Caenorhabditis elegans tax-6 – Serine/threonine-protein phosphatase 2B catalytic subunit

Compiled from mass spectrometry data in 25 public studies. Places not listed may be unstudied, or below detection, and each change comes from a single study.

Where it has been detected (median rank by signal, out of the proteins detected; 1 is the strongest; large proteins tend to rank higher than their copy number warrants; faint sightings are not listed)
dauer larva; #620 of 3100 (1 study)
whole body; #1100 of 5100 (8 studies, middle half 800 to 1400)
whole animal; #1200 of 4700 (4 studies, 940 to 1700)
L4 larva; #1100 of 3800 (2 studies)
young adult; #1400 of 5200 (2 studies, 1300 to 1500)
whole organism; #1400 of 4100 (6 studies, 520 to 2300)
larva; #1400 of 3300 (1 study)
adult worm; #1200 of 2100 (1 study)
gravid adult; #1900 of 3400 (1 study)

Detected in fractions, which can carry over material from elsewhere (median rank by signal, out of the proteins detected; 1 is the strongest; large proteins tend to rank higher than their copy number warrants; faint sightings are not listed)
whole-animal lysate, soluble fraction; #800 of 4000 (1 study)
whole-animal lysate, insoluble fraction; #740 of 2700 (1 study)
L4 larva, mitochondria; #1300 of 5900 (1 study)

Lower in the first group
L3 larvae (exiting dauer) vs dauer larvae [whole daf-2(e1370) mutant Caenorhabditis elegans larvae]: 11x (n=3)
day 15 vs day 1 of adulthood, wild type [whole adult C. elegans worms]: 1.6x (n=4)
cisplatin (300 ug/ml, 6 h) vs untreated, in sek-1 mutants [1-day-old adult Caenorhabditis elegans sek-1 mutant worms]: 1.3x (n=4)